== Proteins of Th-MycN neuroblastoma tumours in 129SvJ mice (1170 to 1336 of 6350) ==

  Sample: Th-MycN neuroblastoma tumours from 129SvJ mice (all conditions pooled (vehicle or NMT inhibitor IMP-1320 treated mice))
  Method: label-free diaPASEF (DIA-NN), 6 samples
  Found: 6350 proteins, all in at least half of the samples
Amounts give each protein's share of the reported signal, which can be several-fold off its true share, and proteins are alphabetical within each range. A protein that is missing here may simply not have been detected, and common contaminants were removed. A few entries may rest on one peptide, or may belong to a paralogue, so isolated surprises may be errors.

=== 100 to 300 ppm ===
symbol,protein_name
Ada,Adenosine deaminase
Aifm1,"Apoptosis-inducing factor 1, mitochondrial"
Aldh7a1,Alpha-aminoadipic semialdehyde dehydrogenase
Apmap,Adipocyte plasma membrane-associated protein
Atp1a1,Sodium/potassium-transporting ATPase subunit alpha-1
Atp6v1g1,V-type proton ATPase subunit G 1
C4b,Complement C4-B
Cavin1,Caveolae-associated protein 1
Cd68,Macrosialin
Chaf1a,Chromatin assembly factor 1 subunit A
Cirbp,Cold-inducible RNA-binding protein
Cluh,Clustered mitochondria protein homolog
Cops4,COP9 signalosome complex subunit 4
Cox6c,Cytochrome c oxidase subunit 6C
Cpped1,Serine/threonine-protein phosphatase CPPED1
Ctbp2,C-terminal-binding protein 2
Ctps1,CTP synthase 1
Cyb5a,Cytochrome b5
Dync1i2,Cytoplasmic dynein 1 intermediate chain 2
Eif4g1,Eukaryotic translation initiation factor 4 gamma 1
Exosc7,Exosome complex exonuclease RRP42
Galk1,Galactokinase
Gna11,Guanine nucleotide-binding protein subunit alpha-11
Gnai2,Guanine nucleotide-binding protein G(i) subunit alpha-2
Gorasp2,Golgi reassembly-stacking protein 2
Gusb,Beta-glucuronidase
Gyg1,Glycogenin-1
Hcls1,Hematopoietic lineage cell-specific protein
Hdac1,Histone deacetylase 1
Hibadh,"3-hydroxyisobutyrate dehydrogenase, mitochondrial"
Hnrnph2,Heterogeneous nuclear ribonucleoprotein H2
Igkc,Immunoglobulin kappa constant
Klc1,Kinesin light chain 1
Lin7a,Protein lin-7 homolog A
Lipa,Lysosomal acid lipase/cholesteryl ester hydrolase
Mrc2,C-type mannose receptor 2
Myh11,Myosin-11
Ndufa2,NADH dehydrogenase [ubiquinone] 1 alpha subcomplex subunit 2
Nedd4l,E3 ubiquitin-protein ligase NEDD4-like
Nif3l1,NIF3-like protein 1
Npl,N-acetylneuraminate lyase
Pgm2,Phosphopentomutase
Plaat3,Phospholipase A and acyltransferase 3
Polr2e,"DNA-directed RNA polymerases I, II, and III subunit RPABC1"
Ppa2,"Inorganic pyrophosphatase 2, mitochondrial"
Ppfia2,Liprin-alpha-2
Ppm1a,Protein phosphatase 1A
Prpf6,Pre-mRNA-processing factor 6
Psmg1,Proteasome assembly chaperone 1
Pus7,Pseudouridylate synthase 7 homolog
Rab3c,Ras-related protein Rab-3C
Rabggtb,Geranylgeranyl transferase type-2 subunit beta
Rpia,Ribose-5-phosphate isomerase
Rpp30,Ribonuclease P protein subunit p30
RtcA,RNA 3'-terminal phosphate cyclase
Samhd1,Deoxynucleoside triphosphate triphosphohydrolase SAMHD1
Septin3,Neuronal-specific septin-3
Snrpb2,U2 small nuclear ribonucleoprotein B''
Snu13,NHP2-like protein 1
Srpk2,SRSF protein kinase 2
Sumo3,Small ubiquitin-related modifier 3
Tcerg1,Transcription elongation regulator 1
Thy1,Thy-1 membrane glycoprotein
Tia1,Cytotoxic granule associated RNA binding protein TIA1
Timm9,Mitochondrial import inner membrane translocase subunit Tim9
Uba3,NEDD8-activating enzyme E1 catalytic subunit
Ubap2l,Ubiquitin-associated protein 2-like
Uggt1,UDP-glucose:glycoprotein glucosyltransferase 1
Upf1,Regulator of nonsense transcripts 1

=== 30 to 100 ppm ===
symbol,protein_name
Abcf1,ATP-binding cassette sub-family F member 1
Acot2,"Acyl-coenzyme A thioesterase 2, mitochondrial"
Adrm1,Proteasomal ubiquitin receptor ADRM1
Aldh16a1,Aldehyde dehydrogenase family 16 member A1
Alyref,THO complex subunit 4
Apoc3,Apolipoprotein C-III
Apoh,Beta-2-glycoprotein 1
Atxn2l,Ataxin-2-like protein
Bacc1,BPTF-associated chromatin complex component 1
Bgn,Biglycan
Cbr2,Carbonyl reductase [NADPH] 2
Cbx1,Chromobox protein homolog 1
Cdc5l,Cell division cycle 5-like protein
Cfd,Complement factor D
Cfdp1,Craniofacial development protein 1
Chd4,Chromodomain-helicase-DNA-binding protein 4
Chordc1,Cysteine and histidine-rich domain-containing protein 1
Cnn3,Calponin-3
Cnrip1,CB1 cannabinoid receptor-interacting protein 1
Coro1b,Coronin-1B
Cox7c,"Cytochrome c oxidase subunit 7C, mitochondrial"
Cpsf6,Cleavage and polyadenylation specificity factor subunit 6
Csrp2,Cysteine and glycine-rich protein 2
Cst3,Cystatin-C
Cuta,Protein CutA
Ddost,Dolichyl-diphosphooligosaccharide--protein glycosyltransferase 48 kDa subunit
Dnaja2,DnaJ homolog subfamily A member 2
Dnmt3a,DNA (cytosine-5)-methyltransferase 3A
Egfr,Epidermal growth factor receptor
Eif3m,Eukaryotic translation initiation factor 3 subunit M
Epb41,Protein 4.1
Etf1,Eukaryotic peptide chain release factor subunit 1
Fn1,Fibronectin
Gatd3,"Glutamine amidotransferase-like class 1 domain-containing protein 3, mitochondrial"
Gclc,Glutamate--cysteine ligase catalytic subunit
Glrx5,"Glutaredoxin-related protein 5, mitochondrial"
Gnai3,Guanine nucleotide-binding protein G(i) subunit alpha-3
Gnpda1,Glucosamine-6-phosphate deaminase 1
Gstz1,Maleylacetoacetate isomerase
Gtf2a1,Transcription initiation factor IIA subunit 1
Hint2,Adenosine 5'-monophosphoramidase HINT2
Hmbs,Porphobilinogen deaminase
Idh3g,"Isocitrate dehydrogenase [NAD] subunit gamma 1, mitochondrial"
Ighg1,Ig gamma-1 chain C region secreted form
Inhca,Inhibitor of carbonic anhydrase
Kpna4,Importin subunit alpha-3
Lancl2,LanC-like protein 2
Larp4,La-related protein 4
Lgalsl,Galectin-related protein
Memo1,Protein MEMO1
Mtres1,Mitochondrial transcription rescue factor 1
Mybbp1a,Myb-binding protein 1A
Naa10,N-alpha-acetyltransferase 10
Ndufs7,"NADH dehydrogenase [ubiquinone] iron-sulfur protein 7, mitochondrial"
Ndufv1,"NADH dehydrogenase [ubiquinone] flavoprotein 1, mitochondrial"
Nfu1,"NFU1 iron-sulfur cluster scaffold homolog, mitochondrial"
P03987,Ig gamma-3 chain C region
Pacsin2,Protein kinase C and casein kinase substrate in neurons protein 2
Pbdc1,Protein PBDC1
Pccb,"Propionyl-CoA carboxylase beta chain, mitochondrial"
Polb,DNA polymerase beta
Polr2h,"DNA-directed RNA polymerases I, II, and III subunit RPABC3"
Ppp1r14b,Protein phosphatase 1 regulatory subunit 14B
Prkacb,cAMP-dependent protein kinase catalytic subunit beta
Psmd8,26S proteasome non-ATPase regulatory subunit 8
Psmg2,Proteasome assembly chaperone 2
Pura,Transcriptional activator protein Pur-alpha
Qtrt1,Queuine tRNA-ribosyltransferase catalytic subunit 1
Rab27a,Ras-related protein Rab-27A
Rcn2,Reticulocalbin-2
RO60,RNA-binding protein Ro60
Rtn4,Reticulon-4
Sec23a,Protein transport protein Sec23A
Sf3b5,Splicing factor 3B subunit 5
Sf3b6,Splicing factor 3B subunit 6
Sh3gl1,Endophilin-A2
Smarce1,SWI/SNF-related matrix-associated actin-dependent regulator of chromatin subfamily E member 1
Snap25,Synaptosomal-associated protein 25
Snrnp200,U5 small nuclear ribonucleoprotein 200 kDa helicase
Snx2,Sorting nexin-2
Src,Proto-oncogene tyrosine-protein kinase Src
Srl,Sarcalumenin
Ssrp1,FACT complex subunit SSRP1
Strn4,Striatin-4
Suclg2,"Succinate--CoA ligase [GDP-forming] subunit beta, mitochondrial"
Sugt1,Protein SGT1 homolog
Supt16h,FACT complex subunit SPT16
Thg1l,Probable tRNA(His) guanylyltransferase
Trmt5,tRNA (guanine(37)-N(1))-methyltransferase
Ube2m,NEDD8-conjugating enzyme Ubc12
Usp47,Ubiquitin carboxyl-terminal hydrolase 47
Vdac3,Non-selective voltage-gated ion channel VDAC3
Vps26a,Vacuolar protein sorting-associated protein 26A
Wbp2,WW domain-binding protein 2
Wdr91,WD repeat-containing protein 91
Xdh,Xanthine dehydrogenase/oxidase
Xrn2,5'-3' exoribonuclease 2
Zc3h15,Zinc finger CCCH domain-containing protein 15